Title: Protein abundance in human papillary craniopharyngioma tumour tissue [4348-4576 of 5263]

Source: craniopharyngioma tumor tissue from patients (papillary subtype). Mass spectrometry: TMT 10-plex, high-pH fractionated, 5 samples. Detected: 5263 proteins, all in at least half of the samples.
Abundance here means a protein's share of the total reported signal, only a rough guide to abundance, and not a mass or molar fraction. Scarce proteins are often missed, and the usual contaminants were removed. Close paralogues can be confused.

Tyrosine-protein phosphatase non-receptor type 2 (PTPN2) [P17706]: 7.8 ppm; Chloride intracellular channel protein 6 (CLIC6) [Q96NY7]: 7.8 ppm; Protocadherin gamma-C3 (PCDHGC3) [Q9UN70]: 7.8 ppm; Synaptotagmin-17 (SYT17) [Q9BSW7]: 7.7 ppm; Cellular retinoic acid binding protein 1 (CRABP1) [F1T0F7]: 7.7 ppm; CLIP-associating protein 1 (CLASP1) [Q7Z460]: 7.7 ppm; BAG family molecular chaperone regulator 1 (BAG1) [J3QTA2]: 7.7 ppm; Rho GTPase-activating protein 10 (ARHGAP10) [A1A4S6]: 7.7 ppm; Probable proline--tRNA ligase, mitochondrial (PARS2) [Q7L3T8]: 7.7 ppm.
Rho-associated protein kinase (ROCK1) [D9ZGF8]: 7.7 ppm; Leucine-rich alpha-2-glycoprotein (LRG1) [P02750]: 7.7 ppm; Small ribosomal subunit protein uS14m (MRPS14) [O60783]: 7.7 ppm; Exostosin-2 (EXT2) [Q93063]: 7.7 ppm; Testis tissue sperm-binding protein Li 79P (A0A140VKG2): 7.7 ppm; E3 ubiquitin-protein ligase RNF31 (RNF31) [Q96EP0]: 7.7 ppm; NADPH-dependent 3-demethoxyubiquinone 3-hydroxylase, mitochondrial (COQ7) [Q99807]: 7.7 ppm; Preimplantation protein 3, isoform CRA_a (PREI3) [A0A024R3X9]: 7.7 ppm; Adrenodoxin, mitochondrial (FDX1) [P10109]: 7.7 ppm.
UDP-N-acetylhexosamine pyrophosphorylase (UAP1) [Q16222]: 7.7 ppm; cDNA, FLJ94876, highly similar to Homo sapiens fructose-1,6-bisphosphatase 1 (FBP1), mRNA (B2RE74): 7.6 ppm; Fibrillin 3 (FBN3) [A8KAY2]: 7.6 ppm; Nuclear receptor-binding protein (NRBP1) [F8W6G1]: 7.6 ppm; Ataxin-2 (ATXN2) [Q99700]: 7.6 ppm; Translation factor GUF1, mitochondrial (GUF1) [A0A024R9T3]: 7.6 ppm; BLOC-1-related complex subunit 5 (BORCS5) [Q969J3]: 7.6 ppm; Probable ATP-dependent RNA helicase DDX47 (DDX47) [Q9H0S4]: 7.6 ppm; Small ubiquitin-related modifier 2 (SUMO2) [P61956]: 7.6 ppm.
Protein OS-9 (OS9) [Q13438]: 7.5 ppm; Acyl-coenzyme A oxidase (B2R856): 7.5 ppm; General transcription and DNA repair factor IIH helicase subunit XPD (ERCC2) [P18074]: 7.5 ppm; Nuclear autoantigen Sp-100 (SP100) [P23497]: 7.5 ppm; DNA methyltransferase 1-associated protein 1 (DMAP1) [Q9NPF5]: 7.5 ppm; Vesicle transport protein GOT1B (GOLT1B) [Q9Y3E0]: 7.5 ppm; 28S rRNA (cytosine-C(5))-methyltransferase (NSUN5) [Q96P11]: 7.5 ppm; PITH domain-containing protein 1 (PITHD1) [Q9GZP4]: 7.5 ppm; LYR motif-containing protein 9 (J3KTA2): 7.5 ppm.
Selenoprotein M (SELENOM) [Q8WWX9]: 7.5 ppm; NIF3-like protein 1 (NIF3L1) [Q9GZT8]: 7.5 ppm; EH domain-binding protein 1 (EHBP1) [Q8NDI1]: 7.4 ppm; Protein tyrosine phosphatase receptor type C-associated protein (PTPRCAP) [Q14761]: 7.4 ppm; Protein C10 (C12orf57) [Q99622]: 7.4 ppm; Zinc finger and BTB domain-containing protein 20 (ZBTB20) [Q9HC78]: 7.4 ppm; Single Ig IL-1-related receptor (SIGIRR) [C9JFX4]: 7.4 ppm; cDNA FLJ75144, highly similar to Homo sapiens ash2 (absent, small, or homeotic)-like (ASH2L), mRNA (A8K6T5): 7.4 ppm; cDNA FLJ57046, highly similar to Lysosomal alpha-glucosidase (EC 3.2.1.20) (B7Z5V6): 7.4 ppm.
Sulfatase-modifying factor 2 (SUMF2) [J3KQJ1]: 7.4 ppm; Cytochrome P450 7B1 (CYP7B1) [O75881]: 7.4 ppm; Transcription initiation factor TFIID subunit 6 (TAF6) [J3KR72]: 7.4 ppm; 60S ribosomal export protein NMD3 (NMD3) [C9JA08]: 7.4 ppm; HLA class II histocompatibility antigen, DM alpha chain (HLA-DMA) [P28067]: 7.3 ppm; Phosphoinositide-3-kinase, regulatory subunit 4 (PIK3R4) [A0JP11]: 7.3 ppm; Kallikrein-10 (KLK10) [O43240]: 7.3 ppm; CDC16 cell division cycle 16 homolog (S. cerevisiae), isoform CRA_a (CDC16) [A0A024RDZ2]: 7.3 ppm; Phosphoinositide phospholipase C (A8K8F9): 7.3 ppm.
Syndecan-2 (SDC2) [P34741]: 7.3 ppm; Uncharacterized protein (DKFZp547C195) [A0A024R3D4]: 7.3 ppm; Cell cycle exit and neuronal differentiation protein 1 (CEND1) [Q8N111]: 7.3 ppm; Epidermal growth factor receptor kinase substrate 8-like protein 1 (EPS8L1) [Q8TE68]: 7.3 ppm; cDNA FLJ31974 fis, clone NT2RP7008167, weakly similar to 85.1 kDa PROTEIN IN GREB-FEOA INTERGENIC REGION (B3KPM8): 7.3 ppm; Transcriptional regulator (NIPBL) [Q6IEH8]: 7.3 ppm; MAP kinase-activating death domain protein (MADD) [Q8WXG6]: 7.3 ppm; Insulin-like growth factor-binding protein complex acid labile subunit (IGFALS) [P35858]: 7.3 ppm; Small ribosomal subunit protein eS4, Y isoform 1 (RPS4Y1) [P22090]: 7.3 ppm.
ATP-binding cassette sub-family A member 2 (ABCA2) [A0A087WXK5]: 7.2 ppm; Large neutral amino acids transporter small subunit 4 (SLC43A2) [Q8N370]: 7.2 ppm; Epididymis luminal protein 162 (HEL162) [V9HWK4]: 7.2 ppm; Integrator complex assembly factor BRAT1 (BRAT1) [Q6PJG6]: 7.2 ppm; Arfaptin-1 (ARFIP1) [P53367]: 7.2 ppm; Delta-aminolevulinic acid dehydratase (ALAD) [P13716]: 7.2 ppm; Runt-related transcription factor 1 (RUNX1) [Q01196]: 7.2 ppm; Midasin (MDN1) [Q9NU22]: 7.2 ppm; Peptidyl-prolyl cis-trans isomerase FKBP7 (FKBP7) [Q9Y680]: 7.2 ppm.
Cytosolic Fe-S cluster assembly factor NUBP2 (NUBP2) [B2RDN3]: 7.2 ppm; N-sulphoglucosamine sulphohydrolase (SGSH) [P51688]: 7.2 ppm; Integrator complex subunit 12, isoform CRA_a (INTS12) [A0A024RDK4]: 7.2 ppm; Protein phosphatase 1F (PPM1F) [P49593]: 7.2 ppm; Receptor-type tyrosine-protein phosphatase epsilon (PTPRE) [P23469]: 7.1 ppm; eEF1A lysine and N-terminal methyltransferase (METTL13) [Q8N6R0]: 7.1 ppm; Ig-like domain-containing protein (DKFZp686K03196) [Q6N095]: 7.1 ppm; 1-acyl-sn-glycerol-3-phosphate acyltransferase alpha (AGPAT1) [Q99943]: 7.1 ppm; Mitochondrial assembly of ribosomal large subunit protein 1 (MALSU1) [Q96EH3]: 7.1 ppm.
TATA element modulatory factor 1, isoform CRA_a (TMF1) [A0A024R370]: 7.1 ppm; ZFX protein (ZFX) [B7ZKJ5]: 7.1 ppm; Lipopolysaccharide-binding protein (LBP) [P18428]: 7.1 ppm; GEM-interacting protein (GMIP) [Q9P107]: 7.1 ppm; Large ribosomal subunit protein mL54 (MRPL54) [Q6P161]: 7.1 ppm; E3 ubiquitin-protein ligase BRE1B (RNF40) [O75150]: 7.1 ppm; Cleavage stimulation factor subunit 2 tau variant (CSTF2T) [Q9H0L4]: 7.1 ppm; Syntaphilin (SNPH) [O15079]: 7.1 ppm; GPI ethanolamine phosphate transferase 3, catalytic subunit (PIGO) [Q8TEQ8]: 7.1 ppm.
2-hydroxyacyl-CoA lyase 1 (HACL1) [Q9UJ83]: 7.1 ppm; CCAAT/enhancer-binding protein zeta (CEBPZ) [Q03701]: 7.1 ppm; Xaa-Pro aminopeptidase 3 (XPNPEP3) [Q9NQH7]: 7 ppm; Microtubule-associated protein 1 light chain 3 beta 2 (MAP1LC3B2) [A6NCE7]: 7 ppm; POTE ankyrin domain family member I (POTEI) [P0CG38]: 7 ppm; Transcription initiation factor TFIID subunit 9 (TAF9) [Q16594]: 7 ppm; cDNA FLJ10144 fis, clone HEMBA1003286, highly similar to Beta-1,4-galactosyltransferase 4 (EC 2.4.1.-) (B3KM35): 7 ppm; Semaphorin-3B (SEMA3B) [A0A1S5UZH6]: 7 ppm; Protein interacting with PRKCA 1, isoform CRA_a (PICK1) [A0A024R1J5]: 7 ppm.
Histone deacetylase 3 (HDAC3) [O15379]: 7 ppm; cDNA FLJ54641, highly similar to Transmembrane protease, serine 4 (EC3.4.21.-) (B7Z900): 7 ppm; N-acetyltransferase 11, isoform CRA_a (NAT11) [A0A024R5C6]: 7 ppm; Junctional adhesion molecule C (JAM3) [Q9BX67]: 7 ppm; Formin-like protein 1 (FMNL1) [O95466]: 7 ppm; Transcription elongation factor A protein-like 3 (TCEAL3) [Q969E4]: 7 ppm; Syndetin (VPS50) [Q96JG6]: 6.9 ppm; Tripartite motif-containing protein 5 alpha (TRIM5) [B1Q3L0]: 6.9 ppm; Acetyl-CoA carboxylase 1 (ACACA) [Q13085]: 6.9 ppm.
Nectin-1 (NECTIN1) [Q15223]: 6.9 ppm; RNA polymerase II-associated factor 1 homolog (PAF1) [Q8N7H5]: 6.9 ppm; NF-kappa-B essential modulator (IKBKG) [Q9Y6K9]: 6.9 ppm; TRPM8 channel-associated factor 1 (TCAF1) [Q9Y4C2]: 6.9 ppm; ALDH3A1 protein (ALDH3A1) [Q6PKA6]: 6.9 ppm; AT-rich interactive domain-containing protein 1B (ARID1B) [Q8NFD5]: 6.9 ppm; Glutamine-rich 1 (QRICH1) [A1L3Z9]: 6.8 ppm; Elongator complex protein 2 (ELP2) [Q6IA86]: 6.8 ppm; GATOR2 complex protein WDR59 (WDR59) [Q6PJI9]: 6.8 ppm.
PAX3- and PAX7-binding protein 1 (PAXBP1) [Q9Y5B6]: 6.8 ppm; Platelet glycoprotein Ib beta chain (GP1BB) [P13224]: 6.8 ppm; Bromodomain-containing protein 4 (BRD4) [O60885]: 6.8 ppm; SAFB-like, transcription modulator, isoform CRA_b (SLTM) [A0A024R5X3]: 6.8 ppm; Oxysterol-binding protein (B2RDK3): 6.8 ppm; RAN binding protein 9, isoform CRA_a (RANBP9) [A0A024QZW3]: 6.8 ppm; Sodium-coupled neutral amino acid transporter 5 (SLC38A5) [Q8WUX1]: 6.8 ppm; Solute carrier family 17 (Anion/sugar transporter), member 5, isoform CRA_a (SLC17A5) [H0UI05]: 6.8 ppm; Exosome complex component RRP40 (EXOSC3) [Q9NQT5]: 6.8 ppm.
URCC5 (URCC5) [B1Q2B0]: 6.8 ppm; Collagen alpha-3(V) chain (COL5A3) [P25940]: 6.8 ppm; rRNA adenine N(6)-methyltransferase (A8K0B9): 6.7 ppm; Ubiquitin thioesterase otulin (OTULIN) [Q96BN8]: 6.7 ppm; Pappalysin-1 (PAPPA) [Q13219]: 6.7 ppm; Centrosome-associated protein CEP250 (CEP250) [Q9BV73]: 6.7 ppm; HCG1745555, isoform CRA_b (hCG_1745555) [D3DX93]: 6.7 ppm; Solute carrier family 2, facilitated glucose transporter member 9 (SLC2A9) [Q9NRM0]: 6.7 ppm; Hermansky-Pudlak syndrome 1 isoform 5 (HPS1) [A0A0S2Z3Z8]: 6.7 ppm.
Iron-sulfur cluster assembly 2 homolog, mitochondrial (ISCA2) [Q86U28]: 6.7 ppm; AT-rich interactive domain-containing protein 1A (ARID1A) [A0A0S2Q0B1]: 6.7 ppm; Serine/threonine-protein kinase 10 (STK10) [O94804]: 6.7 ppm; HCG34604, isoform CRA_c (VAMP5) [Q6FG93]: 6.7 ppm; Peripherin (PRPH) [P41219]: 6.7 ppm; CTD (Carboxy-terminal domain, RNA polymerase II, polypeptide A) small phosphatase like 2, isoform CRA_a (CTDSPL2) [A0A024R5Q8]: 6.7 ppm; Transmembrane 7 superfamily member 2, isoform CRA_a (TM7SF2) [A0A024R577]: 6.6 ppm; Prolyl endopeptidase-like (PREPL) [Q4J6C6]: 6.6 ppm; Neuron navigator 1 (NAV1) [Q8NEY1]: 6.6 ppm.
cDNA FLJ10347 fis, clone NT2RM2001035, highly similar to CCR4-NOT transcription complex subunit 7 (B3KM57): 6.6 ppm; cDNA FLJ34980 fis, clone OCBBF2000522, highly similar to Rab GTPase-binding effector protein 2 (B3KRW4): 6.6 ppm; Arpin (ARPIN) [Q7Z6K5]: 6.6 ppm; Acyl-CoA 6-desaturase (FADS2) [O95864]: 6.6 ppm; Damage-control phosphatase ARMT1 (ARMT1) [Q9H993]: 6.6 ppm; Transmembrane protein 231 (TMEM231) [Q9H6L2]: 6.6 ppm; Mitochondrial ubiquitin ligase activator of NFKB 1 (MUL1) [Q969V5]: 6.6 ppm; Schlafen family member 11 (SLFN11) [Q7Z7L1]: 6.5 ppm; Beta-1,4 N-acetylgalactosaminyltransferase 2 (B4GALNT2) [Q8NHY0]: 6.5 ppm.
Kinesin-like protein KIF7 (KIF7) [Q2M1P5]: 6.5 ppm; DnaJ homolog subfamily C member 1 (DNAJC1) [Q96KC8]: 6.5 ppm; GRB10-interacting GYF protein 2 (GIGYF2) [I1E4Y6]: 6.5 ppm; Serine/threonine-protein kinase receptor (A0A0B5HR54): 6.5 ppm; cDNA FLJ75392, highly similar to Homo sapiens hexokinase II (HKII) mRNA (A8K2U2): 6.5 ppm; Calcium binding protein 39-like, isoform CRA_a (CAB39L) [A0A024RDT3]: 6.5 ppm; Syndecan-3 (SDC3) [O75056]: 6.5 ppm; cDNA FLJ57640, highly similar to Serpin B5 (B4DWS9): 6.5 ppm; Solute carrier family 66 member 2 (SLC66A2) [Q8N2U9]: 6.5 ppm.
cDNA, FLJ94391, highly similar to Homo sapiens serine (or cysteine) proteinase inhibitor, clade B (ovalbumin), member 8 (SERPINB8), mRNA (B2R9H3): 6.5 ppm; BCR/ABL fusion protein isoform X9 (BCR/ABL) [A9UF02]: 6.4 ppm; Protein max (MAX) [P61244]: 6.4 ppm; ATP synthase subunit beta (ATP5B) [Q0QEN7]: 6.4 ppm; Keratinocyte-associated transmembrane protein 2 (KCT2) [Q8NC54]: 6.4 ppm; Probable ATP-dependent RNA helicase DDX60 (DDX60) [Q8IY21]: 6.4 ppm; Negative elongation factor C/D (TH1L) [H0UI80]: 6.4 ppm; Metal transporter CNNM4 (CNNM4) [Q6P4Q7]: 6.4 ppm; Zinc finger CCCH-type antiviral protein 1-like (ZC3HAV1L) [Q96H79]: 6.4 ppm.
Protein DPCD (DPCD) [Q9BVM2]: 6.4 ppm; Asparagine synthetase [glutamine-hydrolyzing] (ASNS) [P08243]: 6.4 ppm; cDNA FLJ76899, highly similar to Homo sapiens p21(CDKN1A)-activated kinase 4 (PAK4), mRNA (A8K724): 6.4 ppm; Methylthioribulose-1-phosphate dehydratase (APIP) [B4DY17]: 6.4 ppm; Protein enabled homolog (ENAH) [A0A0U1RRM6]: 6.4 ppm; Retrotransposon Gag-like protein 8C (RTL8C) [A6ZKI3]: 6.4 ppm; MICAL-like protein 2 (MICALL2) [Q8IY33]: 6.4 ppm; Phosphate transporter (B2RBR4): 6.3 ppm; Low molecular weight phosphotyrosine protein phosphatase (ACP1) [P24666]: 6.3 ppm.
cDNA FLJ78655, highly similar to Homo sapiens exportin 5 (XPO5), mRNA (A8K5Y7): 6.3 ppm; StAR-related lipid transfer protein 3 (STARD3) [J3QLM1]: 6.3 ppm; cDNA FLJ75639, highly similar to Homo sapiens stromal membrane-associated protein 1, mRNA (A8K333): 6.3 ppm; Adenylyltransferase and sulfurtransferase MOCS3 (MOCS3) [O95396]: 6.3 ppm; Transmembrane protease serine 2 (TMPRSS2) [O15393]: 6.3 ppm; Arf-GAP with GTPase, ANK repeat and PH domain-containing protein 3 (AGAP3) [Q96P47]: 6.3 ppm; Serine/arginine-rich splicing factor 11 (SRSF11) [Q05519]: 6.3 ppm; DnaJ homolog subfamily C member 15 (DNAJC15) [Q9Y5T4]: 6.2 ppm; Cytosolic 5'-nucleotidase 3A (NT5C3A) [Q9H0P0]: 6.2 ppm.
Glycoprotein hormones alpha chain (CGA) [C0KRQ8]: 6.2 ppm; cDNA, FLJ94686, highly similar to Homo sapiens complement factor H-related 5 (CFHL5), mRNA (B2RA39): 6.2 ppm; Vacuolar protein sorting-associated protein 26C (VPS26C) [O14972]: 6.2 ppm; cDNA, FLJ94105, highly similar to Homo sapiens GA binding protein transcription factor, alpha subunit 60kDa (GABPA), mRNA (B2R8X4): 6.2 ppm; Rho-related GTP-binding protein RhoN (RND2) [P52198]: 6.2 ppm; Tyrosine-protein phosphatase non-receptor type 13 (PTPN13) [Q12923]: 6.2 ppm; Histone-lysine N-methyltransferase SETDB1 (SETDB1) [Q15047]: 6.2 ppm; Proline-rich AKT1 substrate 1 (AKT1S1) [Q96B36]: 6.1 ppm; SWI/SNF-related matrix-associated actin-dependent regulator of chromatin subfamily A-like protein 1 (SMARCAL1) [Q9NZC9]: 6.1 ppm.
CLIP-associating protein 2 (CLASP2) [O75122]: 6.1 ppm; Serine/threonine-protein phosphatase 2A 56 kDa regulatory subunit gamma isoform (PPP2R5C) [Q13362]: 6.1 ppm; Caspase-8 (CASP8) [Q14790]: 6.1 ppm; TSC22 domain family protein 4 (TSC22D4) [Q9Y3Q8]: 6.1 ppm; Nuclear receptor corepressor 2 (NCOR2) [Q9Y618]: 6.1 ppm; Proline-serine-threonine phosphatase interacting protein 2 isoform 2 (PSTPIP2) [A0A0S2Z4R2]: 6.1 ppm; N-acetylglucosamine-1-phosphate transferase, gamma subunit, isoform CRA_b (RJD9) [Q96RZ2]: 6.1 ppm; Kinesin-like protein KIF1C (KIF1C) [O43896]: 6.1 ppm; Geranylgeranyl diphosphate synthase 1, isoform CRA_a (GGPS1) [A0A024R3W4]: 6.1 ppm.
Vacuolar protein sorting-associated protein 8 homolog (VPS8) [C9JJN9]: 6.1 ppm; Serine/threonine-protein kinase DCLK2 (DCLK2) [Q8N568]: 6.1 ppm; Insulin-like growth factor-binding protein 3 (IGFBP3) [P17936]: 6.1 ppm; Microtubule cross-linking factor 3 (MTCL3) [Q5TF21]: 6.1 ppm; RNA demethylase ALKBH5 (ALKBH5) [Q6P6C2]: 6 ppm; Sodium/calcium exchanger 1 (SLC8A1) [P32418]: 6 ppm; Phospholipid transfer protein, isoform CRA_c (PLTP) [B3KUE5]: 6 ppm; Zinc finger MYM-type protein 3 (ZMYM3) [A6NHB5]: 6 ppm; Replication factor C (Activator 1) 3, 38kDa, isoform CRA_a (RFC3) [A0A024RDQ8]: 6 ppm.
Serine/threonine-protein phosphatase 4 regulatory subunit 1 (PPP4R1) [Q8TF05]: 6 ppm; Probable phospholipid-transporting ATPase IIB (ATP9B) [O43861]: 6 ppm; Solute carrier family 35 member F2 (SLC35F2) [Q8IXU6]: 6 ppm; Sorting nexin-33 (SNX33) [Q8WV41]: 6 ppm; Wings apart-like protein homolog (WAPL) [Q7Z5K2]: 6 ppm; Ubiquitin carboxyl-terminal hydrolase (A0A140VJZ4): 6 ppm; cDNA PSEC0048 fis, clone NT2RP2000028, highly similar to Serine protease 23 (B3KQQ9): 6 ppm; ADP-ribosylhydrolase ARH3 (ADPRS) [Q9NX46]: 6 ppm; (Lyso)-N-acylphosphatidylethanolamine lipase (ABHD4) [Q8TB40]: 5.9 ppm.
Nuclear ubiquitous casein and cyclin-dependent kinase substrate 1 (NUCKS1) [Q9H1E3]: 5.9 ppm; cDNA, FLJ93464, highly similar to Homo sapiens RAB7, member RAS oncogene family-like 1 (RAB7L1), mRNA (B2R7I9): 5.9 ppm; cDNA FLJ76922, highly similar to Homo sapiens zinc finger protein 272 (ZNF272), mRNA (A8K7X9): 5.9 ppm; Protein TANC1 (TANC1) [Q9C0D5]: 5.9 ppm.